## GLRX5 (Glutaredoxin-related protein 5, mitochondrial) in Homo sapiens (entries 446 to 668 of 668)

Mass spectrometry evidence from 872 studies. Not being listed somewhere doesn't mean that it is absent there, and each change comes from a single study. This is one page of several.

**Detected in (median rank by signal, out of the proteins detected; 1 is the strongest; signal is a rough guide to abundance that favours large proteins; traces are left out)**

• stem cell-derived cerebral organoids [no. 3100 of 5600 (1 study)]
• ovarian carcinoma [no. 2800 of 4400 (1 study)]
• SNU-423 cells [no. 3400 of 6600 (1 study)]
• BT-549 cells [no. 3600 of 7200 (2 studies, 3500 to 3700)]
• Panc 10.05 cells [no. 3100 of 5500 (1 study)]
• head and neck squamous cell carcinoma tumor [no. 4000 of 9200 (1 study)]
• colorectal cancer organoids [no. 3400 of 6300 (2 studies, 2600 to 4100)]
• pancreatic tumor [no. 3800 of 8200 (2 studies, 3400 to 4300)]
• colon goblet cells [no. 3500 of 6800 (1 study)]
• SK-MEL-28 cells [no. 3600 of 7000 (2 studies, 2100 to 5100)]
• RC-K8 cells [no. 3800 of 7800 (1 study)]
• tumor pericytes [no. 3200 of 5600 (1 study)]
• 1321N1 cells [no. 4400 of 11000 (1 study)]
• A549 cells (Homo sapiens with Human adenovirus C serotype 5) [no. 3200 of 5600 (1 study)]
• fibroblasts (Homo sapiens with Human betaherpesvirus 5) [no. 3600 of 6900 (1 study)]
• bronchial epithelial cells [no. 3200 of 5500 (1 study)]
• HBEC3-KT cells [no. 2900 of 4600 (1 study)]
• TEX cells [no. 3500 of 6800 (1 study)]
• bone marrow plasma cells [no. 2700 of 3900 (1 study)]
• MCF7 and T47D cells [no. 3800 of 7400 (1 study)]
• HPAC cells [no. 3400 of 6100 (1 study)]
• exocrine pancreas parenchyma [no. 3400 of 5900 (1 study)]
• skin [no. 3200 of 5200 (3 studies, 1700 to 3400)]
• colon organoids [no. 3800 of 7500 (1 study)]
• A549 cells (Homo sapiens with Simian adenovirus Y25 with Severe acute respiratory syndrome coronavirus 2) [no. 3500 of 6400 (1 study)]
• lung [no. 3800 of 7300 (4 studies, 1600 to 5400)]
• ARPE-19 cells [no. 4000 of 8300 (1 study)]
• hepatic stellate cells [no. 3500 of 6400 (1 study)]
• proximal tubular epithelial cells [no. 3500 of 6400 (1 study)]
• medulloblastoma [no. 3900 of 7700 (2 studies, 2100 to 5700)]
• SET-2 cells [no. 3400 of 5900 (1 study)]
• bronchial epithelial cells (Homo sapiens with Severe acute respiratory syndrome coronavirus 2) [no. 3300 of 5400 (1 study)]
• SUM159PT cells [no. 3500 of 6000 (4 studies, 1300 to 4800)]
• VCaP cells [no. 3600 of 6300 (2 studies, 2800 to 4300)]
• HK-2 cells (Homo sapiens with Severe acute respiratory syndrome coronavirus 2) [no. 3000 of 4300 (1 study)]
• vertebra [no. 3400 of 5700 (1 study)]
• skin fibroblasts [no. 3100 of 4500 (3 studies, 2600 to 5700)]
• SKM-1 cells [no. 3500 of 6000 (1 study)]
• enteroids [no. 3600 of 6300 (1 study)]
• Mono-Mac-6 cells [no. 3600 of 6000 (1 study)]
• A375R cells [no. 3500 of 5600 (1 study)]
• iPSC-derived neural cells [no. 4200 of 8300 (1 study)]
• cultured breast cell line [no. 3900 of 6900 (1 study)]
• cultured cancer cells [no. 4200 of 8300 (1 study)]
• Mast97 cells [no. 4400 of 8700 (1 study)]
• KMS-34 cells [no. 3200 of 4700 (1 study)]
• liver spheroids [no. 3600 of 5900 (1 study)]
• liver sinusoidal endothelial cells [no. 3900 of 6800 (1 study)]
• EGI-1 cells [no. 3600 of 5800 (1 study)]
• transplanted colon organoids [no. 3900 of 6700 (1 study)]
• IMR-90 cells [no. 4200 of 7500 (1 study)]
• KCNR cells [no. 4500 of 8700 (1 study)]
• A375 cells [no. 3800 of 6200 (8 studies, middle half 2600 to 3900)]
• kidney tubulointerstitium [no. 4000 of 6800 (1 study)]
• cancer-associated fibroblasts [no. 3900 of 6400 (1 study)]
• LNCaP AI cells [no. 4000 of 6700 (1 study)]
• pelvis bone marrow [no. 3600 of 5500 (1 study)]
• dermal microvascular endothelial cells [no. 4100 of 6700 (2 studies, 4000 to 4100)]
• intestinal epithelial cell monolayers [no. 3700 of 5500 (1 study)]
• pancreatic neuroendocrine neoplasm [no. 4200 of 7000 (1 study)]
• MDA-MB-468 cells [no. 4800 of 8800 (2 studies, 3800 to 5700)]
• JHOC-5 cells [no. 4200 of 6900 (2 studies, 2900 to 5600)]
• OCI-Ly1 cells [no. 4600 of 7900 (1 study)]
• HaCaT cells (Homo sapiens with Human alphaherpesvirus 1) [no. 3900 of 5800 (1 study)]
• HFFF2 cells (Homo sapiens with Human betaherpesvirus 5) [no. 4200 of 6800 (1 study)]
• Ewing sarcoma xenograft tumors (Homo sapiens with Mus musculus) [no. 3900 of 5600 (1 study)]
• OE33 cells [no. 3800 of 5500 (1 study)]
• Ewing sarcoma cells [no. 4400 of 7300 (1 study)]
• A549-hACE2 cells [no. 4200 of 6700 (1 study)]
• kidney tubular epithelial cells [no. 5000 of 9200 (1 study)]
• renal proximal tubular epithelial cells (Homo sapiens with BK polyomavirus) [no. 4600 of 7500 (1 study)]
• renal proximal tubular epithelial cells [no. 4600 of 7500 (1 study)]
• iPSC-derived microglia [no. 4300 of 6500 (1 study)]
• NCI-H1568 cells [no. 4500 of 7200 (1 study)]
• A549-hACE2 cells (Homo sapiens with Severe acute respiratory syndrome coronavirus 2) [no. 4400 of 6700 (1 study)]
• cervical squamous cell carcinoma cells [no. 4200 of 6300 (1 study)]
• MAST109 cells [no. 5000 of 8700 (1 study)]
• iPSC-derived retinal pigment epithelium [no. 4700 of 7600 (1 study)]
• articular chondrocytes [no. 4600 of 7200 (1 study)]
• choroid plexus organoids [no. 4300 of 6300 (1 study)]
• urothelial cells (Homo sapiens with BK polyomavirus) [no. 4700 of 7500 (1 study)]
• microglia [no. 4700 of 7200 (1 study)]
• urothelial cells [no. 4900 of 7500 (1 study)]
• embryoid bodies [no. 5400 of 9000 (1 study)]
• QBI-293 cells [no. 4800 of 7000 (1 study)]
• A-498 cells [no. 5000 of 7400 (1 study)]
• D283 Med cells [no. 5800 of 9600 (1 study)]
• hippocampal graft (Homo sapiens with Mus musculus) [no. 5200 of 7600 (1 study)]
• Flp-In T-REx 293 cells [no. 5500 of 8300 (1 study)]
• NCI-H929 cells [no. 5600 of 8500 (1 study)]
• medulloblastoma tumor [no. 5800 of 8300 (1 study)]

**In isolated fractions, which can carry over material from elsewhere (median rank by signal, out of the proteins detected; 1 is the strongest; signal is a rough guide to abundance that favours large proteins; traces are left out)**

• HEK293T cells, mitochondria [no. 150 of 2800 (3 studies, 140 to 580)]
• HAP1 cells, mitochondria [no. 200 of 2700 (1 study)]
• HD-MB03 cells, nucleus [no. 270 of 2200 (1 study)]
• U2OS cells, mitochondria-enriched membranes [no. 400 of 3900 (1 study)]
• HEK293 cells, mitochondria [no. 410 of 3400 (5 studies, 260 to 1300)]
• K562 cells, mitochondria [no. 600 of 3100 (1 study)]
• C91/PL cells, virions (Homo sapiens with Human T-lymphotropic virus 1) [no. 570 of 2100 (1 study)]
• fibroblasts, mitochondria-enriched membranes [no. 720 of 3100 (1 study)]
• umbilical vein endothelial cells, mitochondria [no. 730 of 2900 (1 study)]
• U2OS cells, mitochondrial membranes [no. 820 of 3600 (1 study)]
• HEK293 cells, nucleoplasm [no. 870 of 4000 (1 study)]
• K562 cells, mitochondria soluble fraction [no. 650 of 2200 (1 study)]
• BLaER1 cells, chromatin [no. 1100 of 4800 (1 study)]
• HEK293F cells, microsomes [no. 1000 of 3500 (1 study)]
• retina, lysis buffer extract [no. 1300 of 4400 (1 study)]
• LAPC-4 cells, extracellular vesicles [no. 1600 of 5600 (1 study)]
• HEK293T cells, microsomes [no. 1700 of 6400 (1 study)]

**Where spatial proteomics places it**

• mitochondrion [U2OS cells, NCI-H1975 cells, NCI-H2009 cells, Flp-In 293 cells, MRC-5 cells, fibroblasts, liver, HEK293 cells, SGBS adipocytes, THP-1 cells, iNeurons, iPSC-CMs, A549 cells]

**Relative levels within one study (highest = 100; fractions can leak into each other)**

• KG-1a cells 100, HL-60 cells 95, NB4 cells 75, SIG-M5 cells 63, down to SKM-1 cells 22
• RPMI-7951 cells 100, A375 cells 84, SH-4 cells 82, SK-MEL-3 cells 73, down to SK-MEL-1 cells 29
• TANOUE cells 100, COG-LL-402h cells 95, NALM-16 cells 86, RCH-ACV cells 81, down to MOLT-14 cells 43
• U2OS cells 100, HEK293T cells 85, HCT116 cells 52, RPE1 cells 46
• SNU-387 cells 100, HepG2 cells 83, HLE cells 79, SNU-182 cells 77, down to HuH-1 cells 27
• SK-MEL-147 cells 100, MCF7 cells 79, NCI-H2030 cells 78, K562 cells 73, down to LPS141 cells 41
• SW1990 cells 100, AsPC-1 cells 51, MIA PaCa-2 cells 39, Panc 10.05 cells 36, down to PANC-1 cells 30
• SNU-387 cells 100, HepG2 cells 84, PH5CM-LTb1 cells 82, HLE cells 80, down to HuH-1 cells 27
• CaOV3 cells 100, A2780 cells 83, NIH:OVCAR-3 cells 76, IGROV1 cells 73, down to JHOC-5 cells 37
• bone marrow reticulocytes 100
• fractions of neural stem cells: whole 100, cytosol 98, nucleus 41
• fractions of HEK293T cells: whole 100, microsomes 68, REEP5-positive ER membrane vesicles 33
• fractions of MDA-MB-231 cells: motile vesicles 100, large extracellular vesicles 46, blebbisomes 37, small extracellular vesicles 1

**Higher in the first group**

• 3D culture vs 2D adherent culture, control shGFP cells, in human A673 Ewing sarcoma cells: 1.5× (n=3)
• tazemetostat vs DMSO, wild-type HIV-1 infection, in human CD4+ T cells infected in vitro with wild-type HIV-1: 1.6× (n=6)
• STM METTL3 inhibitor vs DMSO, in cultured human cells: 1.4× (n=4)
• conversion into adipocyte-like cells vs non-converted fibroblasts, in normal human dermal fibroblasts cultured in vitro: 2.8× (n=6)
• doxycycline-induced EWSR1-FLI1 knockdown vs untreated, in human EW-7 Ewing sarcoma cells with doxycycline-inducible EWSR1-FLI1 shRNA: 2.2× (n=3)
• invasive carcinoma vs FOXJ1-negative epithelium, in laser-microdissected epithelial cells from human fallopian tube lesions and high-grade serous carcinoma: 1.6× (n=6)
• day 12 of hepatogenic differentiation vs day 0 undifferentiated, in human induced pluripotent stem cells undergoing hepatogenic differentiation: 2.7× (n=4)
• day 12 of HC3X differentiation vs day 0 undifferentiated, in human induced pluripotent stem cells undergoing hepatogenic differentiation: 4.4× (n=4)
• day 20 of HC3X differentiation vs day 0 undifferentiated, in human induced pluripotent stem cells undergoing hepatogenic differentiation: 3.2× (n=4)
• follistatin vs untreated, in human embryonic stem cell-derived skeletal muscle myotubes (GENEA016 line) differentiated in culture: 1.6× (n=3)
• replicative senescent vs proliferative, in NP-40-insoluble fraction of human IMR90 lung fibroblasts: 2× (n=4)
• induced hepatocytes vs iPSCs, both control, in induced hepatocytes differentiated from human iPSCs in culture vs human induced pluripotent stem cells: 3.7× (n=5)
• day 10 vs day 0 of neuronal differentiation, in H9 human embryonic stem cells differentiating into induced neurons by NGN2 induction: 1.3× (n=2)
• iPSC 201B7 vs parental dermal fibroblasts, in human induced pluripotent stem cells 201B7 vs human dermal fibroblasts HDF1388 in culture: 1.5× (n=3)
• day 5 vs day 0 of doxycycline-induced NGN3 differentiation, in human NGN3-inducible iPSC-derived neurons (NGN3m line) differentiated in culture: 2.6× (n=3)
• day 5 vs day 3 of doxycycline-induced NGN3 differentiation, in human NGN3-inducible iPSC-derived neurons (NGN3m line) differentiated in culture: 2.4× (n=3)
• day 11 of differentiation vs day 0 iPSCs, in human Ff-I01 iPSCs differentiated into hepatocyte-like cells in 2D culture: 2.4× (n=3)
• day 13 of differentiation vs day 0 iPSCs, in human Ff-I01 iPSCs differentiated into hepatocyte-like cells in 2D culture: 4.9× (n=3)
• day 17 of differentiation vs day 0 iPSCs, in human Ff-I01 iPSCs differentiated into hepatocyte-like cells in 2D culture: 13× (n=2)
• day 21 of differentiation vs day 0 iPSCs, in human Ff-I01 iPSCs differentiated into hepatocyte-like cells in 2D culture: 5.2× (n=3)
• CTL019 CAR-T cells (3 days) vs no CAR-T cells, non-targeting control, in human JeKo-1 mantle cell lymphoma cells with CRISPR activation: 1.8× (n=3)
• PMA vs untreated, in SNORD98-inactivated cells, in human K562 cells with SNORD98 gene inactivated: quantified only in SNORD98 KO PMA (n=4)
• PMA vs untreated, in SNORD91A-inactivated cells, in human K562 cells with SNORD91A gene inactivated: quantified only in SNORD91A KO PMA (n=4)
• chromophobe renal cell carcinoma tumour vs adjacent healthy kidney tissue, in adjacent non-tumour kidney tissue from patients with chromophobe renal cell carcinoma: 1.7× (n=10)
• RUNX1 depletion vs control, in RNA-crosslinked protein interphase (OOPS) from human KU812 cells: 1.7× (n=3)
• aortic valve stenosis vs mitral valve regurgitation, in left ventricular myocardial tissue of human adults: 1.6× (n=17)
• palbociclib (7 days) vs DMSO, in serum-free culture medium of human MDA-MB-231 breast cancer cells: 1.4× (n=3)
• E14 (1 µM, 18 h) vs DMSO, in human MM.1S multiple myeloma cells: 1.6× (n=4)
• CAF-induced MDSC vs immature dendritic cells, in monocyte-derived myeloid cells from healthy human blood donors: 2× (n=3)
• PRLX-93936 (500 nM, 10 h) vs DMSO, in human PANC-1 pancreatic cancer cells: 1.5× (n=3)
• 5 uM brequinar (24 h) vs DMSO, in human PaTu-8988T pancreatic cancer cells: 1.5× (n=3)
• fragile X syndrome vs control, in neurons differentiated from human pluripotent stem cells: 1.6× (n=4)
• olaparib plus abiraterone (24 h) vs untreated, in patient-derived organoids from metastatic prostate cancer (line B110L): 2× (n=2)
• olaparib plus abiraterone vs olaparib alone (24 h), in patient-derived organoids from metastatic prostate cancer (line B110L): 1.9× (n=2)
• 10 µM TBBPS vs DMSO (8 days), in in vitro differentiated human SGBS adipocytes: 2.4× (n=4)
• long-term endurance training vs untrained, in men, in vastus lateralis skeletal muscle of adult men: 1.5× (n=9)
• oxaliplatin vs untreated, both with OGT knockdown, in human SW620 colorectal cancer cells: 6× (n=3)
• TBXT-inhibiting DARPin D4 vs control DARPin E3_5, both with IGFBP3 knockout, in human UM-Chor1 chordoma cells expressing Cas9: 2× (n=3)

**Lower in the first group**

• day 120 vs day 0 of differentiation, in human cerebral organoids derived from stem cells: 1.4× (n=4)
• cerebral amyloid angiopathy vs non-demented controls (Braak 0-3), in frontal cortex tissue homogenates from human donors: 2.2× (n=5)
• gefitinib-resistant HCC827/GR vs parental HCC827, in human HCC827 lung adenocarcinoma cells: 1.9× (n=3)
• ATP5MG-tFT expression vs no fusion protein, in human HEK293 Flp-In T-REx cells: 1.6× (n=4)
• COX6B1 knockout vs wild type, in human HEK293 cells: 1.6× (n=3)
• ATP5F1B knockout vs wild type, in human HEK293 cells: 1.6× (n=3)
• NDUFB10 knockout vs wild type, in human HEK293T cells: 1.6× (n=3)
• ATP5PD knockout vs wild type, in human HEK293T cells: 1.7× (n=3)
• 10-fold excess cysteine vs complete medium (24 h), in human HEK293T cells: 1.5× (n=4)
• MG132 vs DMSO in complete medium, in human HEK293T cells: 2.4× (n=4)
• MLN4924 vs DMSO in complete medium, in human HEK293T cells: 1.6× (n=4)
• MG132 vs DMSO in cysteine-free medium, in human HEK293T cells: 2.5× (n=4)
• MLN4924 vs DMSO in cysteine-free medium, in human HEK293T cells: 1.6× (n=4)
• HNF4A DNA-binding domain deletion vs wild type, at day 9, in hepatic progenitor cells (day 9 of differentiation) derived from human embryonic stem cells: 3× (n=4)
• HNF4A DNA-binding domain deletion vs wild type, at day 16, in immature hepatocytes (day 16 of differentiation) derived from human embryonic stem cells: 2.7× (n=4)
• diclofenac vs DMSO vehicle, in human HepG2 hepatoma cells: 1.6× (n=3)
• simvastatin (25 µM, 48 h) vs vehicle control, in human HepG2 cells: 2.1× (n=3, technical repeats)
• FAM134A/B/C triple knockout vs wild type, in day-12 induced neurons derived from human H9 embryonic stem cells: 1.3× (n=3)
• FAM134A/B/C and TEX264 quadruple knockout vs wild type, in day-12 induced neurons derived from human H9 embryonic stem cells: 1.5× (n=3)
• FAM134A/B/C, TEX264 and CCPG1 quintuple knockout vs wild type, in day-12 induced neurons derived from human H9 embryonic stem cells: 1.4× (n=3)
• day 4 of differentiation vs day 0 iPSCs, in human Ff-I01 iPSCs differentiated into hepatocyte-like cells in 2D culture: 1.4× (n=2)
• lymphocyte-rich hepatocellular carcinoma vs adjacent normal tissue, in formalin-fixed paraffin-embedded liver tissue from patients with hepatocellular carcinoma: 1.7× (n=13)
• TGF-β1 (10 days) vs untreated, in human MCF10A cells: 1.3× (n=2)
• 3T3-L1A-derived extracellular vesicles (2 µg/ml, 48 h) vs untreated, in human MCF-7 breast cancer cells: 1.5× (n=9)
• cisplatin-resistant vs cisplatin-sensitive, in human MDA-MB-231 triple-negative breast cancer cells: 1.6× (n=3)
• TR-57 (150 nM, 48 h) vs DMSO vehicle, in human MDA-MB-231 triple-negative breast cancer cells: 3.3× (n=11)
• CDS2 knockout vs control sgRNA, in human NCI-H2030 lung cancer cells: 1.7× (n=4)
• PC3 prostate cancer cells vs benign RWPE-1 cells, both in MEM, in human PC3 prostate cancer cells vs human RWPE-1 benign prostate epithelial cells: 1.6× (n=3)
• FLCN knockout vs FLCN wild-type, in human RPTEC/TERT1 renal proximal tubular epithelial cells: 1.8× (n=3)
• CTCF degradation by IAA (24 h) vs untreated, in human SEM B-cell acute lymphoblastic leukemia cells carrying an auxin-inducible degron on CTCF: 1.4× (n=3)
• 2 days after wounding vs 1 day after wounding, in full-thickness skin biopsies from leg wounds of healthy older adults: 1.6× (n=14)
• 7 days after wounding vs 1 day after wounding, in full-thickness skin biopsies from leg wounds of healthy older adults: 1.3× (n=14)
• VZV infection (22 h) vs uninfected, in human SK-N-BE2 neuroblastoma cells: 1.6× (n=4)
• 500 nM decitabine vs untreated, in human SKOV3-IP1 ovarian cancer cells: 1.7× (n=3)
• MVA infection (12 h) vs mock-infected (12 h), in PMA-differentiated human THP-1 macrophages: 1.5× (n=2)
• MVA infection with cytosine arabinoside (12 h) vs mock-infected (12 h), in PMA-differentiated human THP-1 macrophages: 1.6× (n=2)
• heat-inactivated MVA (12 h) vs mock-infected (12 h), in PMA-differentiated human THP-1 macrophages: 1.6× (n=2)
• IFN-γ (24 h) vs untreated control at 24 h, in human U-2 OS osteosarcoma cells: 2.1× (n=3)
• 1 nM R1881 for 14 h vs DMSO, in human VCaP prostate cancer cells after 2 days in hormone-deprived medium: 1.8× (n=3)
• TA shRNA knockdown vs wild type (10 days), in human WaGa Merkel cell carcinoma cells: 2.5× (n=3)

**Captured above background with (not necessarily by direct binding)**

• COA7-Flag pull-down vs wild-type control, Triton X-100, in anti-FLAG pull-downs from human cultured cells: 3.2× (n=3)
• MTS-APEX2 labelling pull-down vs negative control, in streptavidin pull-downs of biotin-labelled proteins from human HEK293 cells expressing mitochondrial matrix-targeted APEX2: quantified only in MTS-APEX2 (n=3)
• anti-SSBP1 antibody vs control IgG, in antibody-guided proximity-labeling pull-downs from human HEK293T cells: quantified only in SSBP1 antibody (n=3)
• anti-TOMM20 antibody vs control IgG, in antibody-guided proximity-labeling pull-downs from human HEK293T cells: 6.7× (n=3)
• TurboID-CSN5 with biotin vs without biotin, in streptavidin pull-downs from human RPMI8226 cells expressing TurboID-CSN5: quantified only in biotin (n=3)

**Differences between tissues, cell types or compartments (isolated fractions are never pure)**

• membrane/organelle fraction vs cytosol, resting cells, in Homo sapiens CD4+ T cells: 5.5× higher (n=3)
• microsomes vs cell lysate, in human HEK293T cells expressing cleavable epitope-tagged REEP5: 1.5× lower (n=3)
• hepatic stellate cells vs hepatocytes, in Homo sapiens: 5.8× lower (n=3)
• 100,000 g pellet vs 10,000 g pellet, in extracellular vesicles from conditioned medium of human Jurkat cells: 2× lower (n=3)
• KURAMOCHI vs OVSAHO cells, in Homo sapiens: 1.6× lower (n=6)
• KURAMOCHI vs NIHOVCAR3 cells, in Homo sapiens: 1.9× lower (n=6)
• KURAMOCHI vs CAOV3 cells, in Homo sapiens: 2.5× lower (n=6)
• liver sinusoidal endothelial cells vs hepatocytes, in Homo sapiens: 6.4× lower (n=3)
• MCF-7 vs HEK293 cells, in Homo sapiens: 2.5× higher (n=3)
• MoVes vs small EVs, in extracellular vesicles from human MDA-MB-231 breast cancer cells: 71× higher (n=3)
• nucleus vs whole cell input, in human neural stem cells: 2.4× lower (n=4)
• nucleus vs cytosol, in human neural stem cells: 2.4× lower (n=4)
• ductal organoids vs exocrine tissue, in Homo sapiens: 4.6× higher (n=2)
• RS4;11 B-ALL cells vs EBV B lymphoblastoid cells, in Homo sapiens cell surface: quantified only in RS4;11 (n=3)
• SCC-25 cells vs HSC-6 cells, in Homo sapiens: 1.6× higher (n=3)
• skull vs pelvis, in Homo sapiens: 1.7× higher (n=15)
• skull vs vertebra, in Homo sapiens: 1.8× higher (n=15)
• type 2 vs type 1 fibres, before training, in Homo sapiens: 2.7× lower (n=4)